Title: Kinesin-like protein KIF24 (Kif24) in Mus musculus

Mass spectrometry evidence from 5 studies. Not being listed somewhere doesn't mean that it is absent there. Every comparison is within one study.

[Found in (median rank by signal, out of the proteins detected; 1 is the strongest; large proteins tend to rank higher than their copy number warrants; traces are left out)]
- embryonic stem cells  #4700 of 7200 (1 study)

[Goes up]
- tirapazamine-resistant subline (kept in 5 µM tirapazamine) vs parental line, in mouse MH22a hepatoma cells: 1.4× (n=3)

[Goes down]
- round spermatids vs late diplotene spermatocytes, in sorted male germ cells from mouse testis: 2.4× (n=3)

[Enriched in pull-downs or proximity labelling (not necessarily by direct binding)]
- HA-FLAG-CCNF pull-down vs HA-FLAG-TBC1D7 pull-down, in anti-HA pull-downs from mouse N2a cells stably expressing HA-FLAG-tagged proteins: quantified only in CCNF bait (n=3)

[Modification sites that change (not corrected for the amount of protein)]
- S569 phosphorylation (Q6NWW5): JAK2 V617F vs wild-type JAK2, both untreated, in mouse Ba/F3 pro-B cells expressing JAK2: 3.9× higher (n=4)
- S569 phosphorylation (Q6NWW5): ruxolitinib and EPO vs EPO alone, wild-type JAK2, in mouse Ba/F3 pro-B cells expressing JAK2: 2.2× higher (n=4)
- S579 phosphorylation (Q6NWW5): JAK2 V617F vs wild-type JAK2, both untreated, in mouse Ba/F3 pro-B cells expressing JAK2: 3.3× higher (n=4)
- S579 phosphorylation (Q6NWW5): ruxolitinib and EPO vs EPO alone, wild-type JAK2, in mouse Ba/F3 pro-B cells expressing JAK2: 2.2× higher (n=4)